Tyrosine phosphorylation in human SW620 colorectal carcinoma cells after a four-drug MAPK pathway inhibitor combination

SW620 cells, a colorectal carcinoma line derived from a lymph node metastasis, were exposed for 2 hours to a low-dose combination of regorafenib, selumetinib, vemurafenib and GDC-0994, or to DMSO vehicle, before anti-phosphotyrosine peptide enrichment and label-free mass spectrometry. Selumetinib inhibits MEK1/2, vemurafenib inhibits BRAF, GDC-0994 inhibits ERK1/2, and regorafenib is a multikinase inhibitor, so the combination targets successive steps of the RAF–MEK–ERK cascade.

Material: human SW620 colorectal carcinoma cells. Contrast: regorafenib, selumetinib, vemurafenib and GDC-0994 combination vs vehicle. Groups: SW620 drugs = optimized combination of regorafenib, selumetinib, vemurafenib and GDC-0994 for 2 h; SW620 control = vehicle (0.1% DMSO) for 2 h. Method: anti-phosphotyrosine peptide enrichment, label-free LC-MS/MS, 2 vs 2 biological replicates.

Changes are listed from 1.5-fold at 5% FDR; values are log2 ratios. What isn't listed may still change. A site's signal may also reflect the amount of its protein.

Of 1254 phosphorylation sites compared, 97 were higher and 123 lower in “SW620 drugs” than in “SW620 control”.

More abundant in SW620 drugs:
{"gene": "MAPK13", "site": "Y182", "protein_id": "O15264", "log2_ratio": "+2.9", "consistent_replicates": "2/2"}
{"gene": "NUMA1", "site": "Y1774", "protein_id": "Q14980", "log2_ratio": "+2.5", "consistent_replicates": "2/2"}
{"gene": "MAPK8/MAPK10", "site": "Y185", "protein_id": "P45983", "log2_ratio": "+2.0", "consistent_replicates": "2/2"}
{"gene": "ZNF326", "site": "Y7", "protein_id": "Q5BKZ1", "log2_ratio": "+1.9", "consistent_replicates": "2/2"}
{"gene": "SEC16A", "site": "Y1291", "protein_id": "O15027", "log2_ratio": "+1.5", "consistent_replicates": "2/2"}
{"gene": "HNRNPDL", "site": "Y126", "protein_id": "O14979", "log2_ratio": "+1.5", "consistent_replicates": "2/2"}
{"gene": "MET", "site": "Y1003", "protein_id": "P08581", "log2_ratio": "+1.5", "consistent_replicates": "2/2"}
{"gene": "MET", "site": "Y1235", "protein_id": "P08581", "log2_ratio": "+1.5", "consistent_replicates": "2/2"}
{"gene": "PLEC", "site": "Y1419", "protein_id": "Q15149", "log2_ratio": "+1.3", "consistent_replicates": "2/2"}
{"gene": "CDC5L", "site": "Y459", "protein_id": "Q99459", "log2_ratio": "+1.3", "consistent_replicates": "2/2"}
{"gene": "HMGB1/HMGB1P1/HMGB2", "site": "Y16", "protein_id": "P09429", "log2_ratio": "+1.3", "consistent_replicates": "2/2"}
{"gene": "ATP13A1", "site": "Y413", "protein_id": "Q9HD20", "log2_ratio": "+1.3", "consistent_replicates": "2/2"}
{"gene": "TUBA1C", "site": "Y432", "protein_id": "Q9BQE3", "log2_ratio": "+1.2", "consistent_replicates": "2/2"}
{"gene": "ELAVL1", "site": "Y5", "protein_id": "Q15717", "log2_ratio": "+1.2", "consistent_replicates": "2/2"}
{"gene": "MTHFS", "site": "Y83", "protein_id": "P49914", "log2_ratio": "+1.2", "consistent_replicates": "2/2"}
{"gene": "SND1", "site": "Y109", "protein_id": "Q7KZF4", "log2_ratio": "+1.2", "consistent_replicates": "2/2"}
{"gene": "HNRNPH1", "site": "Y276", "protein_id": "P31943", "log2_ratio": "+1.2", "consistent_replicates": "2/2"}
{"gene": "TLN1", "site": "Y70", "protein_id": "Q9Y490", "log2_ratio": "+1.2", "consistent_replicates": "2/2"}
{"gene": "DSP", "site": "Y56", "protein_id": "P15924", "log2_ratio": "+1.2", "consistent_replicates": "2/2"}
{"gene": "LHPP", "site": "Y158", "protein_id": "Q9H008", "log2_ratio": "+1.2", "consistent_replicates": "2/2"}
{"gene": "HNRNPF", "site": "Y266", "protein_id": "P52597", "log2_ratio": "+1.2", "consistent_replicates": "2/2"}
{"gene": "LSR", "site": "Y407", "protein_id": "Q86X29", "log2_ratio": "+1.1", "consistent_replicates": "2/2"}
{"gene": "ATP13A1", "site": "Y181", "protein_id": "Q9HD20", "log2_ratio": "+1.1", "consistent_replicates": "2/2"}
{"gene": "RPL7A", "site": "Y181", "protein_id": "P62424", "log2_ratio": "+1.1", "consistent_replicates": "2/2"}
{"gene": "ATP13A1", "site": "Y179", "protein_id": "Q9HD20", "log2_ratio": "+1.1", "consistent_replicates": "2/2"}
{"gene": "TAGLN2/TAGLN3", "site": "Y192", "protein_id": "P37802", "log2_ratio": "+1.1", "consistent_replicates": "2/2"}
{"gene": "IRS2", "site": "Y675", "protein_id": "Q9Y4H2", "log2_ratio": "+1.1", "consistent_replicates": "2/2"}
{"gene": "VCL", "site": "Y107", "protein_id": "P18206", "log2_ratio": "+1.1", "consistent_replicates": "2/2"}
{"gene": "KRT8", "site": "Y204", "protein_id": "P05787", "log2_ratio": "+1.1", "consistent_replicates": "2/2"}
{"gene": "SUGP1", "site": "Y172", "protein_id": "Q8IWZ8", "log2_ratio": "+1.1", "consistent_replicates": "2/2"}
{"gene": "TBCA", "site": "Y94", "protein_id": "O75347", "log2_ratio": "+1.1", "consistent_replicates": "2/2"}
{"gene": "DDX42", "site": "Y682", "protein_id": "Q86XP3", "log2_ratio": "+1.0", "consistent_replicates": "2/2"}
{"gene": "SEC16A", "site": "Y1209", "protein_id": "O15027", "log2_ratio": "+1.0", "consistent_replicates": "2/2"}
{"gene": "LNPEP", "site": "Y70", "protein_id": "Q9UIQ6", "log2_ratio": "+1.0", "consistent_replicates": "2/2"}
{"gene": "PRAG1", "site": "Y253", "protein_id": "Q86YV5", "log2_ratio": "+1.0", "consistent_replicates": "2/2"}
{"gene": "TRIM28", "site": "Y458", "protein_id": "Q13263", "log2_ratio": "+1.0", "consistent_replicates": "2/2"}
{"gene": "TLN1", "site": "Y26", "protein_id": "Q9Y490", "log2_ratio": "+1.0", "consistent_replicates": "2/2"}
{"gene": "PFN1", "site": "Y129", "protein_id": "P07737", "log2_ratio": "+1.0", "consistent_replicates": "2/2"}
{"gene": "TUBA1B/TUBA1A", "site": "Y432", "protein_id": "P68363", "log2_ratio": "+1.0", "consistent_replicates": "2/2"}
{"gene": "PSMA2", "site": "Y76", "protein_id": "P25787", "log2_ratio": "+0.9", "consistent_replicates": "2/2"}
{"gene": "CLOCK", "site": "Y331", "protein_id": "O15516", "log2_ratio": "+0.9", "consistent_replicates": "2/2"}
{"gene": "FLOT1", "site": "Y203", "protein_id": "O75955", "log2_ratio": "+0.9", "consistent_replicates": "2/2"}
{"gene": "PLD3", "site": "Y7", "protein_id": "Q8IV08", "log2_ratio": "+0.9", "consistent_replicates": "2/2"}
{"gene": "PTK2", "site": "Y407", "protein_id": "Q05397", "log2_ratio": "+0.9", "consistent_replicates": "2/2"}
{"gene": "PTK2", "site": "Y397", "protein_id": "Q05397", "log2_ratio": "+0.9", "consistent_replicates": "2/2"}
{"gene": "HSPA4", "site": "Y626", "protein_id": "P34932", "log2_ratio": "+0.9", "consistent_replicates": "2/2"}
{"gene": "NT5C2", "site": "Y115", "protein_id": "P49902", "log2_ratio": "+0.9", "consistent_replicates": "2/2"}
{"gene": "SEC16A", "site": "Y1380", "protein_id": "O15027", "log2_ratio": "+0.9", "consistent_replicates": "2/2"}
{"gene": "WBP11", "site": "Y114", "protein_id": "Q9Y2W2", "log2_ratio": "+0.9", "consistent_replicates": "2/2"}
{"gene": "FRS2", "site": "Y392", "protein_id": "Q8WU20", "log2_ratio": "+0.9", "consistent_replicates": "2/2"}
{"gene": "DNAJC2", "site": "Y137", "protein_id": "Q99543", "log2_ratio": "+0.9", "consistent_replicates": "2/2"}
{"gene": "MAGOH/MAGOHB", "site": "Y40", "protein_id": "P61326", "log2_ratio": "+0.9", "consistent_replicates": "2/2"}
{"gene": "DCTN2", "site": "Y86", "protein_id": "Q13561", "log2_ratio": "+0.9", "consistent_replicates": "2/2"}
{"gene": "RAB5C/RAB5B/RAB5A", "site": "Y83", "protein_id": "P51148", "log2_ratio": "+0.9", "consistent_replicates": "2/2"}
{"gene": "SLC38A5", "site": "Y19", "protein_id": "Q8WUX1", "log2_ratio": "+0.9", "consistent_replicates": "2/2"}
{"gene": "ZNF326", "site": "Y93", "protein_id": "Q5BKZ1", "log2_ratio": "+0.8", "consistent_replicates": "2/2"}
{"gene": "RFFL", "site": "Y34", "protein_id": "Q8WZ73", "log2_ratio": "+0.8", "consistent_replicates": "2/2"}
{"gene": "TUBAL3/TUBA1B/TUBA4A/…", "site": "Y319", "protein_id": "A6NHL2", "log2_ratio": "+0.8", "consistent_replicates": "2/2"}
{"gene": "PIN4", "site": "Y122", "protein_id": "Q9Y237", "log2_ratio": "+0.8", "consistent_replicates": "2/2"}
{"gene": "NONO", "site": "Y265", "protein_id": "Q15233", "log2_ratio": "+0.8", "consistent_replicates": "2/2"}
{"gene": "MTPN", "site": "Y21", "protein_id": "P58546", "log2_ratio": "+0.8", "consistent_replicates": "2/2"}
{"gene": "IRS2", "site": "Y823", "protein_id": "Q9Y4H2", "log2_ratio": "+0.8", "consistent_replicates": "2/2"}
{"gene": "DSP", "site": "Y172", "protein_id": "P15924", "log2_ratio": "+0.8", "consistent_replicates": "2/2"}
{"gene": "HNRNPA2B1", "site": "Y347", "protein_id": "P22626", "log2_ratio": "+0.8", "consistent_replicates": "2/2"}
{"gene": "HNRNPA2B1", "site": "Y336", "protein_id": "P22626", "log2_ratio": "+0.8", "consistent_replicates": "2/2"}
{"gene": "PDHA1/PDHA2", "site": "Y301", "protein_id": "P08559", "log2_ratio": "+0.8", "consistent_replicates": "2/2"}
{"gene": "TBCA", "site": "Y48", "protein_id": "O75347", "log2_ratio": "+0.7", "consistent_replicates": "2/2"}
{"gene": "LAMTOR1", "site": "Y81", "protein_id": "Q6IAA8", "log2_ratio": "+0.7", "consistent_replicates": "2/2"}
{"gene": "HNRNPF", "site": "Y276", "protein_id": "P52597", "log2_ratio": "+0.7", "consistent_replicates": "2/2"}
{"gene": "IRS2", "site": "Y978", "protein_id": "Q9Y4H2", "log2_ratio": "+0.7", "consistent_replicates": "2/2"}
{"gene": "TRIM28", "site": "Y517", "protein_id": "Q13263", "log2_ratio": "+0.7", "consistent_replicates": "2/2"}
{"gene": "DNAJA1", "site": "Y119", "protein_id": "P31689", "log2_ratio": "+0.7", "consistent_replicates": "2/2"}
{"gene": "RIPK2", "site": "Y474", "protein_id": "O43353", "log2_ratio": "+0.7", "consistent_replicates": "2/2"}
{"gene": "ATG3", "site": "Y18", "protein_id": "Q9NT62", "log2_ratio": "+0.7", "consistent_replicates": "2/2"}
{"gene": "INSR/IGF1R", "site": "Y1189", "protein_id": "P06213", "log2_ratio": "+0.7", "consistent_replicates": "2/2"}
{"gene": "CDK1", "site": "T14", "protein_id": "P06493", "log2_ratio": "+0.7", "consistent_replicates": "2/2"}
{"gene": "ZDHHC20", "site": "Y312", "protein_id": "Q5W0Z9", "log2_ratio": "+0.7", "consistent_replicates": "2/2"}
{"gene": "TSPAN3", "site": "Y252", "protein_id": "O60637", "log2_ratio": "+0.7", "consistent_replicates": "2/2"}
{"gene": "HNRNPH3", "site": "Y181", "protein_id": "P31942", "log2_ratio": "+0.7", "consistent_replicates": "2/2"}
{"gene": "SHMT1", "site": "Y34", "protein_id": "P34896", "log2_ratio": "+0.7", "consistent_replicates": "2/2"}
{"gene": "KHSRP", "site": "Y4", "protein_id": "Q92945", "log2_ratio": "+0.7", "consistent_replicates": "2/2"}
{"gene": "TOLLIP", "site": "Y45", "protein_id": "Q9H0E2", "log2_ratio": "+0.7", "consistent_replicates": "2/2"}
{"gene": "EPHB2", "site": "Y577", "protein_id": "P29323", "log2_ratio": "+0.7", "consistent_replicates": "2/2"}
{"gene": "EPHB2", "site": "Y584", "protein_id": "P29323", "log2_ratio": "+0.7", "consistent_replicates": "2/2"}
{"gene": "YLPM1", "site": "Y1312", "protein_id": "P49750", "log2_ratio": "+0.7", "consistent_replicates": "2/2"}
{"gene": "PIK3R1", "site": "Y580", "protein_id": "P27986", "log2_ratio": "+0.7", "consistent_replicates": "2/2"}
{"gene": "EPHB2", "site": "S575", "protein_id": "P29323", "log2_ratio": "+0.7", "consistent_replicates": "2/2"}
{"gene": "PEAK1", "site": "Y635", "protein_id": "Q9H792", "log2_ratio": "+0.7", "consistent_replicates": "2/2"}
{"gene": "ESYT1", "site": "Y822", "protein_id": "Q9BSJ8", "log2_ratio": "+0.7", "consistent_replicates": "2/2"}
{"gene": "C9orf78", "site": "Y147", "protein_id": "Q9NZ63", "log2_ratio": "+0.6", "consistent_replicates": "2/2"}
{"gene": "SDCBP", "site": "Y46", "protein_id": "O00560", "log2_ratio": "+0.6", "consistent_replicates": "2/2"}
{"gene": "SNAP23", "site": "Y139", "protein_id": "O00161", "log2_ratio": "+0.6", "consistent_replicates": "2/2"}
{"gene": "SDCBP", "site": "Y91", "protein_id": "O00560", "log2_ratio": "+0.6", "consistent_replicates": "2/2"}
{"gene": "SRSF9", "site": "S211 and/or Y214", "protein_id": "Q13242", "log2_ratio": "+0.6", "consistent_replicates": "2/2"}
{"gene": "RBM3", "site": "Y151", "protein_id": "P98179", "log2_ratio": "+0.6", "consistent_replicates": "2/2"}
{"gene": "MST1R", "site": "Y1238", "protein_id": "Q04912", "log2_ratio": "+0.6", "consistent_replicates": "2/2"}
{"gene": "SF3B2", "site": "Y592", "protein_id": "Q13435", "log2_ratio": "+0.6", "consistent_replicates": "2/2"}

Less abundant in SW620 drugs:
{"gene": "SHB", "residue": "Y268", "protein_id": "Q15464", "log2_ratio": -3.7, "consistent_replicates": "2/2"}
{"gene": "CDK6", "residue": "Y24", "protein_id": "Q00534", "log2_ratio": -3.3, "consistent_replicates": "2/2"}
{"gene": "CFL1", "residue": "Y68", "protein_id": "P23528", "log2_ratio": -2.4, "consistent_replicates": "2/2"}
{"gene": "AFDN", "residue": "Y253", "protein_id": "P55196", "log2_ratio": -2.4, "consistent_replicates": "2/2"}
{"gene": "NCK1", "residue": "Y105", "protein_id": "P16333", "log2_ratio": -2.3, "consistent_replicates": "2/2"}
{"gene": "FRK", "residue": "Y46", "protein_id": "P42685", "log2_ratio": -2.2, "consistent_replicates": "2/2"}
{"gene": "MAPK1", "residue": "T185", "protein_id": "P28482", "log2_ratio": -2.1, "consistent_replicates": "2/2"}
{"gene": "RASA1", "residue": "Y460", "protein_id": "P20936", "log2_ratio": -2.1, "consistent_replicates": "2/2"}
{"gene": "MAPK3", "residue": "Y204", "protein_id": "P27361", "log2_ratio": -2.1, "consistent_replicates": "2/2"}
{"gene": "SHB", "residue": "Y297", "protein_id": "Q15464", "log2_ratio": -2.0, "consistent_replicates": "2/2"}
{"gene": "SHB", "residue": "S310", "protein_id": "Q15464", "log2_ratio": -2.0, "consistent_replicates": "2/2"}
{"gene": "PKP4", "residue": "Y470", "protein_id": "Q99569", "log2_ratio": -1.9, "consistent_replicates": "2/2"}
{"gene": "ERBIN", "residue": "S1165", "protein_id": "Q96RT1", "log2_ratio": -1.8, "consistent_replicates": "2/2"}
{"gene": "MAPK1", "residue": "Y187", "protein_id": "P28482", "log2_ratio": -1.8, "consistent_replicates": "2/2"}
{"gene": "EWSR1", "residue": "Y278", "protein_id": "Q01844", "log2_ratio": -1.8, "consistent_replicates": "2/2"}
{"gene": "PTPN11", "residue": "Y580", "protein_id": "Q06124", "log2_ratio": -1.7, "consistent_replicates": "2/2"}
{"gene": "SHB", "residue": "Y336", "protein_id": "Q15464", "log2_ratio": -1.7, "consistent_replicates": "2/2"}
{"gene": "RPS21", "residue": "Y53", "protein_id": "P63220", "log2_ratio": -1.7, "consistent_replicates": "2/2"}
{"gene": "RPS29", "residue": "Y7", "protein_id": "P62273", "log2_ratio": -1.7, "consistent_replicates": "2/2"}
{"gene": "CDKL5", "residue": "Y171", "protein_id": "O76039", "log2_ratio": -1.7, "consistent_replicates": "2/2"}
{"gene": "RPS24", "residue": "Y76", "protein_id": "P62847", "log2_ratio": -1.6, "consistent_replicates": "2/2"}
{"gene": "AFDN", "residue": "Y1230", "protein_id": "P55196", "log2_ratio": -1.6, "consistent_replicates": "2/2"}
{"gene": "PKP4", "residue": "Y1168", "protein_id": "Q99569", "log2_ratio": -1.6, "consistent_replicates": "2/2"}
{"gene": "FGD5", "residue": "Y820", "protein_id": "Q6ZNL6", "log2_ratio": -1.6, "consistent_replicates": "2/2"}
{"gene": "ARAP2", "residue": "Y77", "protein_id": "Q8WZ64", "log2_ratio": -1.6, "consistent_replicates": "2/2"}
{"gene": "BCR", "residue": "Y177", "protein_id": "P11274", "log2_ratio": -1.5, "consistent_replicates": "2/2"}
{"gene": "MAPK7", "residue": "Y221", "protein_id": "Q13164", "log2_ratio": -1.5, "consistent_replicates": "2/2"}
{"gene": "INPPL1", "residue": "Y1162", "protein_id": "O15357", "log2_ratio": -1.5, "consistent_replicates": "2/2"}
{"gene": "DNAJB4", "residue": "Y172", "protein_id": "Q9UDY4", "log2_ratio": -1.5, "consistent_replicates": "2/2"}
{"gene": "AHNAK", "residue": "Y715", "protein_id": "Q09666", "log2_ratio": -1.4, "consistent_replicates": "2/2"}
{"gene": "ROCK2", "residue": "Y722", "protein_id": "O75116", "log2_ratio": -1.4, "consistent_replicates": "2/2"}
{"gene": "DNAJB1", "residue": "Y176", "protein_id": "P25685", "log2_ratio": -1.4, "consistent_replicates": "2/2"}
{"gene": "SHB", "residue": "Y114", "protein_id": "Q15464", "log2_ratio": -1.4, "consistent_replicates": "2/2"}
{"gene": "PKP4", "residue": "Y1156", "protein_id": "Q99569", "log2_ratio": -1.4, "consistent_replicates": "2/2"}
{"gene": "ARHGEF5", "residue": "Y656", "protein_id": "Q12774", "log2_ratio": -1.4, "consistent_replicates": "2/2"}
{"gene": "ABCF1", "residue": "Y416", "protein_id": "Q8NE71", "log2_ratio": -1.3, "consistent_replicates": "2/2"}
{"gene": "PLEKHA6", "residue": "Y492", "protein_id": "Q9Y2H5", "log2_ratio": -1.3, "consistent_replicates": "2/2"}
{"gene": "CNN3", "residue": "Y261", "protein_id": "Q15417", "log2_ratio": -1.3, "consistent_replicates": "2/2"}
{"gene": "ERBIN", "residue": "Y1104", "protein_id": "Q96RT1", "log2_ratio": -1.2, "consistent_replicates": "2/2"}
{"gene": "PKP3", "residue": "Y176", "protein_id": "Q9Y446", "log2_ratio": -1.2, "consistent_replicates": "2/2"}
{"gene": "PTK6", "residue": "Y342", "protein_id": "Q13882", "log2_ratio": -1.2, "consistent_replicates": "2/2"}
{"gene": "PKP4", "residue": "Y390", "protein_id": "Q99569", "log2_ratio": -1.1, "consistent_replicates": "2/2"}
{"gene": "SPTBN2", "residue": "Y1676", "protein_id": "O15020", "log2_ratio": -1.1, "consistent_replicates": "2/2"}
{"gene": "PLEKHA6", "residue": "Y498", "protein_id": "Q9Y2H5", "log2_ratio": -1.1, "consistent_replicates": "2/2"}
{"gene": "TNK2", "residue": "Y284", "protein_id": "Q07912", "log2_ratio": -1.1, "consistent_replicates": "2/2"}
{"gene": "DOCK1", "residue": "Y1811", "protein_id": "Q14185", "log2_ratio": -1.1, "consistent_replicates": "2/2"}
{"gene": "APH1A", "residue": "Y256", "protein_id": "Q96BI3", "log2_ratio": -1.1, "consistent_replicates": "2/2"}
{"gene": "BUB1B", "residue": "Y404", "protein_id": "O60566", "log2_ratio": -1.1, "consistent_replicates": "2/2"}
{"gene": "PRDX1", "residue": "Y116", "protein_id": "Q06830", "log2_ratio": -1.0, "consistent_replicates": "2/2"}
{"gene": "FCHSD2", "residue": "Y677", "protein_id": "O94868", "log2_ratio": -1.0, "consistent_replicates": "2/2"}
{"gene": "ITSN2", "residue": "Y968", "protein_id": "Q9NZM3", "log2_ratio": -1.0, "consistent_replicates": "2/2"}
{"gene": "KLC2", "residue": "Y434", "protein_id": "Q9H0B6", "log2_ratio": -1.0, "consistent_replicates": "2/2"}
{"gene": "SPAG7", "residue": "Y189", "protein_id": "O75391", "log2_ratio": -1.0, "consistent_replicates": "2/2"}
{"gene": "PLEKHA5", "residue": "Y134", "protein_id": "Q9HAU0", "log2_ratio": -1.0, "consistent_replicates": "2/2"}
{"gene": "TNS3", "residue": "S776", "protein_id": "Q68CZ2", "log2_ratio": -1.0, "consistent_replicates": "2/2"}
{"gene": "CFL1/CFL2", "residue": "Y85", "protein_id": "P23528", "log2_ratio": -1.0, "consistent_replicates": "2/2"}
{"gene": "PTBP3", "residue": "Y127", "protein_id": "O95758", "log2_ratio": -1.0, "consistent_replicates": "2/2"}
{"gene": "IRS2", "residue": "Y598", "protein_id": "Q9Y4H2", "log2_ratio": -0.9, "consistent_replicates": "2/2"}
{"gene": "STAM", "residue": "Y198", "protein_id": "Q92783", "log2_ratio": -0.9, "consistent_replicates": "2/2"}
{"gene": "ABRAXAS2", "residue": "Y342", "protein_id": "Q15018", "log2_ratio": -0.9, "consistent_replicates": "2/2"}
{"gene": "TJP2", "residue": "Y1118", "protein_id": "Q9UDY2", "log2_ratio": -0.9, "consistent_replicates": "2/2"}
{"gene": "SHANK2", "residue": "Y917", "protein_id": "Q9UPX8", "log2_ratio": -0.9, "consistent_replicates": "2/2"}
{"gene": "TPM3/TPM4", "residue": "Y163", "protein_id": "P06753", "log2_ratio": -0.9, "consistent_replicates": "2/2"}
{"gene": "ERBIN", "residue": "Y884", "protein_id": "Q96RT1", "log2_ratio": -0.9, "consistent_replicates": "2/2"}
{"gene": "TNK2", "residue": "Y827", "protein_id": "Q07912", "log2_ratio": -0.9, "consistent_replicates": "2/2"}
{"gene": "CTNND1", "residue": "S230", "protein_id": "O60716", "log2_ratio": -0.9, "consistent_replicates": "2/2"}
{"gene": "USP15", "residue": "Y274", "protein_id": "Q9Y4E8", "log2_ratio": -0.9, "consistent_replicates": "2/2"}
{"gene": "FCHSD2", "residue": "Y659", "protein_id": "O94868", "log2_ratio": -0.9, "consistent_replicates": "2/2"}
{"gene": "CUEDC2", "residue": "Y275", "protein_id": "Q9H467", "log2_ratio": -0.9, "consistent_replicates": "2/2"}
{"gene": "NOS1AP", "residue": "Y7", "protein_id": "O75052", "log2_ratio": -0.9, "consistent_replicates": "2/2"}
{"gene": "EPS8", "residue": "Y525", "protein_id": "Q12929", "log2_ratio": -0.9, "consistent_replicates": "2/2"}
{"gene": "LASP1", "residue": "Y171", "protein_id": "Q14847", "log2_ratio": -0.9, "consistent_replicates": "2/2"}
{"gene": "PAK6", "residue": "Y144", "protein_id": "Q9NQU5", "log2_ratio": -0.9, "consistent_replicates": "2/2"}
{"gene": "KRT18", "residue": "Y36", "protein_id": "P05783", "log2_ratio": -0.9, "consistent_replicates": "2/2"}
{"gene": "VIM", "residue": "T63", "protein_id": "P08670", "log2_ratio": -0.8, "consistent_replicates": "2/2"}
{"gene": "PTK6", "residue": "Y114", "protein_id": "Q13882", "log2_ratio": -0.8, "consistent_replicates": "2/2"}
{"gene": "DCP1B", "residue": "Y191", "protein_id": "Q8IZD4", "log2_ratio": -0.8, "consistent_replicates": "2/2"}
{"gene": "DOK1", "residue": "Y449", "protein_id": "Q99704", "log2_ratio": -0.8, "consistent_replicates": "2/2"}
{"gene": "LDHA", "residue": "Y10", "protein_id": "P00338", "log2_ratio": -0.8, "consistent_replicates": "2/2"}
{"gene": "DCBLD1", "residue": "Y589", "protein_id": "Q8N8Z6", "log2_ratio": -0.8, "consistent_replicates": "2/2"}
{"gene": "EPHB6", "residue": "Y651", "protein_id": "O15197", "log2_ratio": -0.8, "consistent_replicates": "2/2"}
{"gene": "PALS1", "residue": "Y243", "protein_id": "Q8N3R9", "log2_ratio": -0.7, "consistent_replicates": "2/2"}
{"gene": "ANXA2/ANXA2P2", "residue": "Y30", "protein_id": "P07355", "log2_ratio": -0.7, "consistent_replicates": "2/2"}
{"gene": "DCBLD1", "residue": "Y621", "protein_id": "Q8N8Z6", "log2_ratio": -0.7, "consistent_replicates": "2/2"}
{"gene": "TUBB4B", "residue": "Y50", "protein_id": "P68371", "log2_ratio": -0.7, "consistent_replicates": "2/2"}
{"gene": "MTMR10", "residue": "Y708", "protein_id": "Q9NXD2", "log2_ratio": -0.7, "consistent_replicates": "2/2"}
{"gene": "CTNND1", "residue": "Y257", "protein_id": "O60716", "log2_ratio": -0.7, "consistent_replicates": "2/2"}
{"gene": "PPP1CB", "residue": "Y306", "protein_id": "P62140", "log2_ratio": -0.7, "consistent_replicates": "2/2"}
{"gene": "DBNL", "residue": "Y162", "protein_id": "Q9UJU6", "log2_ratio": -0.7, "consistent_replicates": "2/2"}
{"gene": "RPS8", "residue": "Y117", "protein_id": "P62241", "log2_ratio": -0.7, "consistent_replicates": "2/2"}
{"gene": "CBL", "residue": "Y674", "protein_id": "P22681", "log2_ratio": -0.7, "consistent_replicates": "2/2"}
{"gene": "SPRY2", "residue": "Y55", "protein_id": "O43597", "log2_ratio": -0.7, "consistent_replicates": "2/2"}
{"gene": "LPP", "residue": "Y300", "protein_id": "Q93052", "log2_ratio": -0.7, "consistent_replicates": "2/2"}
{"gene": "CTTN", "residue": "Y334", "protein_id": "Q14247", "log2_ratio": -0.7, "consistent_replicates": "2/2"}
{"gene": "VIM", "residue": "Y53", "protein_id": "P08670", "log2_ratio": -0.7, "consistent_replicates": "2/2"}
{"gene": "EPHA4/EPHA5/EPHA3", "residue": "Y779", "protein_id": "P54764", "log2_ratio": -0.7, "consistent_replicates": "2/2"}
{"gene": "ARHGAP42", "residue": "Y792", "protein_id": "A6NI28", "log2_ratio": -0.7, "consistent_replicates": "2/2"}
{"gene": "C11orf52", "residue": "Y103", "protein_id": "Q96A22", "log2_ratio": -0.7, "consistent_replicates": "2/2"}
{"gene": "LMO7", "residue": "Y185", "protein_id": "Q8WWI1", "log2_ratio": -0.7, "consistent_replicates": "2/2"}
{"gene": "EPHA2", "residue": "Y772", "protein_id": "P29317", "log2_ratio": -0.6, "consistent_replicates": "2/2"}
{"gene": "DCTN2", "residue": "Y6", "protein_id": "Q13561", "log2_ratio": -0.6, "consistent_replicates": "2/2"}
{"gene": "ARHGAP12", "residue": "S240 and/or Y243", "protein_id": "Q8IWW6", "log2_ratio": -0.6, "consistent_replicates": "2/2"}
{"gene": "ARHGAP12", "residue": "T231", "protein_id": "Q8IWW6", "log2_ratio": -0.6, "consistent_replicates": "2/2"}
{"gene": "CDV3", "residue": "Y244", "protein_id": "Q9UKY7", "log2_ratio": -0.6, "consistent_replicates": "2/2"}
{"gene": "CTTN", "residue": "Y421", "protein_id": "Q14247", "log2_ratio": -0.6, "consistent_replicates": "2/2"}
{"gene": "KIRREL1", "residue": "Y745", "protein_id": "Q96J84", "log2_ratio": -0.6, "consistent_replicates": "2/2"}
{"gene": "MYO6", "residue": "Y1121", "protein_id": "Q9UM54", "log2_ratio": -0.6, "consistent_replicates": "2/2"}
{"gene": "MYO1E", "residue": "Y989", "protein_id": "Q12965", "log2_ratio": -0.6, "consistent_replicates": "2/2"}
{"gene": "ATP11A", "residue": "Y233", "protein_id": "P98196", "log2_ratio": -0.6, "consistent_replicates": "2/2"}
{"gene": "SRSF9", "residue": "Y70", "protein_id": "Q13242", "log2_ratio": -0.6, "consistent_replicates": "2/2"}
{"gene": "LSR", "residue": "Y406", "protein_id": "Q86X29", "log2_ratio": -0.6, "consistent_replicates": "2/2"}
{"gene": "MAGI1", "residue": "Y373", "protein_id": "Q96QZ7", "log2_ratio": -0.6, "consistent_replicates": "2/2"}
{"gene": "ANXA2/ANXA2P2", "residue": "Y24", "protein_id": "P07355", "log2_ratio": -0.6, "consistent_replicates": "2/2"}
{"gene": "PLCG1", "residue": "Y771", "protein_id": "P19174", "log2_ratio": -0.6, "consistent_replicates": "2/2"}
{"gene": "PKP4", "residue": "Y420", "protein_id": "Q99569", "log2_ratio": -0.6, "consistent_replicates": "2/2"}
{"gene": "INPP5D", "residue": "Y865", "protein_id": "Q92835", "log2_ratio": -0.6, "consistent_replicates": "2/2"}
{"gene": "PTK2", "residue": "Y5", "protein_id": "Q05397", "log2_ratio": -0.6, "consistent_replicates": "2/2"}
{"gene": "ADGRL1", "residue": "Y1385", "protein_id": "O94910", "log2_ratio": -0.6, "consistent_replicates": "2/2"}
{"gene": "ADAM9", "residue": "T761", "protein_id": "Q13443", "log2_ratio": -0.6, "consistent_replicates": "2/2"}
{"gene": "PPP1CA", "residue": "Y306", "protein_id": "P62136", "log2_ratio": -0.6, "consistent_replicates": "2/2"}
{"gene": "EHBP1", "residue": "Y585", "protein_id": "Q8NDI1", "log2_ratio": -0.6, "consistent_replicates": "2/2"}
{"gene": "MPZL1", "residue": "Y241", "protein_id": "O95297", "log2_ratio": -0.6, "consistent_replicates": "2/2"}
{"gene": "RPL21", "residue": "Y65", "protein_id": "P46778", "log2_ratio": -0.6, "consistent_replicates": "2/2"}

Activation-loop phosphorylation of ERK2 (MAPK1 T185 and Y187) and ERK1 (MAPK3 Y204) falls, in line with blockade of MEK1/2 signalling, as does that of ERK5 (MAPK7 Y221), which is activated by MEK5. The stress kinases p38δ (MAPK13 Y182) and JNK (MAPK8/MAPK10 Y185) show higher activation-loop phosphorylation, and the MET receptor gains phosphorylation at Y1235 and Y1003, which may reflect compensatory or feedback responses. Lower phosphorylation of SHB, NCK1 and PTPN11 points to reduced growth factor adaptor signalling.